## yfmM (Uncharacterized ABC transporter ATP-binding protein YfmM), Bacillus subtilis

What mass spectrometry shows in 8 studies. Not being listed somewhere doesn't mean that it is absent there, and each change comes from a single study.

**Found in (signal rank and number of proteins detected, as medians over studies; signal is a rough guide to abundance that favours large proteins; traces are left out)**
  pellicle biofilm	rank 730 of 2500 (1 study)
  cultured cells	rank 610 of 1700 (7 studies, 450 to 960)

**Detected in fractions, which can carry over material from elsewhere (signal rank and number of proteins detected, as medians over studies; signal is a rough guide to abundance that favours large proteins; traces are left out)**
  cultured cells, soluble fraction	rank 390 of 1700 (1 study)

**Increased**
  ymcA deletion vs wild type, before heat shock [Bacillus subtilis cultures grown in LB medium at 37 °C]: 3.7x (n=3)
  ymcA deletion vs wild type, late exponential phase [Bacillus subtilis 168 cells grown in LB]: 3.5x (n=4)
  ymcA deletion vs (p)ppGpp0 parent, late exponential phase [Bacillus subtilis 168 cells grown in LB]: 3.2x (n=4)

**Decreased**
  3% ethanol (60 min) vs untreated [Bacillus subtilis PY79 wild-type cells]: 1.5x (n=3)
  3% ethanol (60 min) vs untreated, in stressosome deletion strain [Bacillus subtilis PY79 cells with clean deletion of rsbRA-rsbS and all other stressosome components]: 1.6x (n=3)
  3% ethanol (60 min) vs untreated, in rsbRA/rsbS stop-codon strain [Bacillus subtilis PY79 cells with stop codons in rsbRA and rsbS and deletion of other stressosome components]: 1.5x (n=3)
  60 min at 54 °C vs before heat shock, wild type [Bacillus subtilis cultures grown in LB medium at 37 °C]: 2.6x (n=3)
  15 min at 54 °C vs before heat shock, ymcA deletion [Bacillus subtilis cultures grown in LB medium at 37 °C]: 2.5x (n=3)
  30 min at 54 °C vs before heat shock, ymcA deletion [Bacillus subtilis cultures grown in LB medium at 37 °C]: 3.8x (n=3)
  60 min at 54 °C vs before heat shock, ymcA deletion [Bacillus subtilis cultures grown in LB medium at 37 °C]: 5.3x (n=3)